Homo sapiens HS6ST2 (Heparan-sulfate 6-O-sulfotransferase 2)

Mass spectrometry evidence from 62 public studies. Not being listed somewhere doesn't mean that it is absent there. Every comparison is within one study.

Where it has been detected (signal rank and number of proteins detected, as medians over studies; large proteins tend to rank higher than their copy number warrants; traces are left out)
urine | no. 1200 of 2200 (2 studies, 1100 to 1300)
Mast97 cells | no. 2900 of 8700 (1 study)
cortical organoids | no. 2700 of 5500 (2 studies, 2000 to 3400)
KCNR cells | no. 3800 of 8700 (1 study)
MAST109 cells | no. 3900 of 8700 (1 study)
Flp-In T-REx 293 cells | no. 4300 of 8300 (1 study)
telencephalic organoids | no. 4000 of 5900 (1 study)
neural progenitor cells | no. 4900 of 7500 (2 studies, 4600 to 5200)
cerebral organoids | no. 5200 of 7800 (1 study)
lentoid bodies | no. 5600 of 8700 (1 study)
COR-L24 cells | no. 5600 of 8500 (1 study)
D283 Med cells | no. 6100 of 9600 (1 study)
embryoid bodies | no. 5900 of 9000 (1 study)
KYSE-270 cells | no. 5700 of 8300 (1 study)
iPSC-derived neural cells | no. 5800 of 8300 (1 study)
HEK293T cells | no. 5900 of 8600 (3 studies, 3100 to 6900)
HEK293 cells | no. 6100 of 9000 (6 studies, 4900 to 7400)
Huh7 cells | no. 6900 of 11000 (1 study)
HCT116 cells | no. 7500 of 11000 (1 study)

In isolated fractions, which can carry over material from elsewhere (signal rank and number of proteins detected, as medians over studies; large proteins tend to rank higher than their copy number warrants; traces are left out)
HEK293T cells, lysosomes | no. 390 of 2700 (1 study)
HEK293T cells, REEP5-positive ER membrane vesicles | no. 570 of 3700 (1 study)
HEK293T cells, extracellular vesicles | no. 760 of 3400 (2 studies, 300 to 1200)
neuroblastoma xenograft, plasma membrane | no. 1100 of 4500 (1 study)
LS1034 cells, culture medium | no. 1500 of 5700 (1 study)

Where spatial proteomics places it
Golgi apparatus, including endosome and lysosome | MCF7 cells, U251 cells
endoplasmic reticulum | HEK293 cells

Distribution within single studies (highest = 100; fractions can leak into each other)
HCC1954 cells 100, HCC1937 cells 73, HCC1569 cells 64, HCC70 cells 57, down to BT-549 cells 25
CAL-51 cells 100, HCC1143 cells 69, BT-20 cells 56, HCC1419 cells 51, down to T47D cells 23
SEM cells 100, RCH-ACV cells 65, HAL-01 cells 57, Kasumi-2 cells 57, down to Kasumi-10 cells 5
NCI-H1437 cells culture medium 100, NCI-H1975 cells culture medium 20, NCI-H23 cells culture medium 10
fractions of HEK293T cells: REEP5-positive ER membrane vesicles 100, microsomes 19, whole 8

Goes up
human A673 Ewing sarcoma cells with doxycycline-inducible EWSR1-FLI1 shRNA | doxycycline-induced EWSR1-FLI1 knockdown vs untreated | 1.9-fold (n=3)
10-week cortical organoids differentiated from human induced pluripotent stem cells vs human induced pluripotent stem cells (UCLiOO017-A-1 line) | cortical organoids (IDMA medium) vs undifferentiated iPSCs | quantified only in IDMA organoid (n=3)
10-week cortical organoids differentiated from human induced pluripotent stem cells vs human induced pluripotent stem cells (UCLiOO017-A-1 line) | cortical organoids (BrainPhys medium) vs undifferentiated iPSCs | quantified only in BrainPhys organoid (n=3)
embryoid bodies differentiated from human H9 embryonic stem cells vs human H9 embryonic stem cells | embryoid body differentiation vs undifferentiated stem cells | 1.9-fold (n=3)
human EW-1 Ewing sarcoma cells with doxycycline-inducible EWSR1-FLI1 shRNA | doxycycline-induced EWSR1-FLI1 knockdown vs untreated | 1.7-fold (n=3)
human HCT-116 colon cancer cells | CB039 (24 h) vs DMSO | 1.5-fold (n=4)
human HEK293 wild-type cells | hypoxia (1% O2, 1 week) vs normoxia (21% O2) | 2-fold (n=3)
human HEK293T cells | chronic heat stress 39 °C for 1 day vs 37 °C, wild type | 1.8-fold (n=3)
human Huh7 hepatoma cells | 10 mM FAC vs untreated | 2.5-fold (n=4)
human Huh7 hepatoma cells | 10 mM FAC with copper vs untreated | 2.2-fold (n=4)
induced hepatocytes differentiated from human iPSCs in culture vs human induced pluripotent stem cells | induced hepatocytes vs iPSCs, both control | 2.7-fold (n=5)
human hiPSC-derived Ngn2-induced neurons vs human hiPSCs | Ngn2-induced neurons (18 days) vs hiPSCs | 2.9-fold (n=2)
human KOLF2.1J iPSCs differentiated into neurons in culture | day 21 of neuronal differentiation vs undifferentiated iPSCs | 1.7-fold (n=5)
human KOLF2.1J iPSCs differentiated into neurons in culture | day 28 of neuronal differentiation vs undifferentiated iPSCs | 2.3-fold (n=5)
human MCF7 breast cancer cells | co-culture with MDA-MB-231 cells (24 h, Transwell) vs culture alone | 1.3-fold (n=3)
human MCF7 breast cancer cells | long-term estrogen-deprived (LTED) vs parental, both serum-starved and unstimulated | 2-fold (n=3)
human MHH-ES-1 Ewing sarcoma cells with doxycycline-inducible EWSR1-FLI1 shRNA | doxycycline-induced EWSR1-FLI1 knockdown vs untreated | 1.5-fold (n=3)
human MO3.13 oligodendroglial cell line | PMA vs untreated | 2-fold (n=3)
human OMM2.5 uveal melanoma cells expressing Cas9 with a doxycycline-inducible CDS2 sgRNA | doxycycline-induced CDS2 knockout vs DMSO vehicle | 1.7-fold (n=3)
human RD-ES Ewing sarcoma cells with doxycycline-inducible EWSR1-FLI1 shRNA | doxycycline-induced EWSR1-FLI1 knockdown vs untreated | 1.8-fold (n=3)
human ReNcell neural stem cells differentiated into neurons | day 8 vs day 0 of neuronal induction, 2D culture | 2.5-fold (n=2)
human ReNcell neural stem cells differentiated into neurons | day 18 vs day 0 of neuronal induction, 2D culture | 2.9-fold (n=2)
human pluripotent stem cells differentiating into cerebral organoids | 4 days vs 0 min of differentiation | 1.8-fold (n=4)
human pluripotent stem cells differentiating into cerebral organoids | 8 days vs 0 min of differentiation | 1.7-fold (n=4)

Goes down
human Calu-3 cells | SARS-CoV-2 infection (24 h) vs mock | 1.4-fold (n=3)
conditioned medium of human DiFi colorectal cancer cells | 3D bioreactor vs 2D plate culture, exomeres | quantified only in Exomere 2D (n=3)
conditioned medium of human DiFi colorectal cancer cells | 3D bioreactor vs 2D plate culture, supermeres | quantified only in Supermere 2D (n=3)
patient-derived GNS166 glioma stem cells cultured as adherent neural stem cell cultures | 5 µM FRB56 vs untreated | 2.8-fold (n=4)
human HCC827 lung adenocarcinoma cells | gefitinib-resistant HCC827/GR vs parental HCC827 | 1.6-fold (n=3)
human HCT116 cells with auxin-inducible degron-tagged UPF1 | auxin-induced UPF1 depletion (24 h) vs DMSO | 1.7-fold (n=4)
extracellular vesicles from human HEK-293T cells | TSPAN2 overexpression vs CD63 overexpression | 1.7-fold (n=3)
secreted proteins in serum-free conditioned medium of human HS-5 bone marrow stromal cells | LYN knockout vs wild type | quantified only in LYN WT (n=3)
H9 human embryonic stem cells differentiating into induced neurons by NGN2 induction | day 1 vs day 0 of neuronal differentiation | 1.6-fold (n=2)
H9 human embryonic stem cells differentiating into induced neurons by NGN2 induction | day 6 vs day 0 of neuronal differentiation | 1.5-fold (n=2)
H9 human embryonic stem cells differentiating into induced neurons by NGN2 induction | day 8 vs day 0 of neuronal differentiation | 2.6-fold (n=2)
H9 human embryonic stem cells differentiating into induced neurons by NGN2 induction | day 10 vs day 0 of neuronal differentiation | 2.9-fold (n=2)
H9 human embryonic stem cells differentiating into induced neurons by NGN2 induction | day 12 vs day 0 of neuronal differentiation | 4-fold (n=2)
early-stage non-small cell lung cancer tumours | squamous cell carcinoma vs adenocarcinoma | 1.6-fold (n=32)
early-stage non-small cell lung cancer tumours | large cell carcinoma vs adenocarcinoma | 1.5-fold (n=22)
early-stage non-small cell lung cancer tumours | large cell neuroendocrine carcinoma vs adenocarcinoma | 1.7-fold (n=10)
human SW1222 colorectal cancer cells | hypoxia vs normoxia, both at pH 6.4 | 1.7-fold (n=3)
human SW1222 colorectal cancer cells | acidic pH 6.4 vs pH 7.4, both in hypoxia | 2.2-fold (n=3)
intact dorsal forebrain-enriched telencephalic organoids grown from human H9 embryonic stem cells | day 90 vs day 60 | 1.4-fold (n=3)

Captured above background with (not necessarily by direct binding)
anti-ALFA pull-downs from human HEK293T CNX knockout cells | ALFA-calnexin pull-down vs empty vector pull-down | quantified only in ALFA-CNX (n=3)
cell surface of human 293T cells | biotinylated glycoproteins vs non-biotinylated background, TECPR2 mutant cells | quantified only in MUT surface (n=4)
streptavidin pull-downs of biotinylated proteins from human HEK293T cells transiently expressing APEX2 fusion proteins | GPER1-APEX2 proximity labelling vs APEX2-NES control | 9.4-fold (n=3)
streptavidin pull-downs of biotinylated proteins from human HEK293T cells transiently expressing APEX2 fusion proteins | GPER1-APEX2 with estradiol vs APEX2-NES control | 11-fold (n=3)
anti-FLAG pull-downs from human HEK293T cells | FLAG-USP19 pull-down vs FLAG-MXRA8 pull-down | 3.5-fold (n=4)
streptavidin pull-downs of newly synthesized extracellular matrix proteins from human NCI-H358 lung carcinoma cell tumoroids | Ac4GalNAz-labelled pull-down vs vehicle (DMSO) pull-down | quantified only in tumoroid Ac4GalNAz (n=4)

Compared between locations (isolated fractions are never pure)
human HEK293T cells expressing cleavable epitope-tagged REEP5 | microsomes vs cell lysate | 2.2-fold higher (n=3)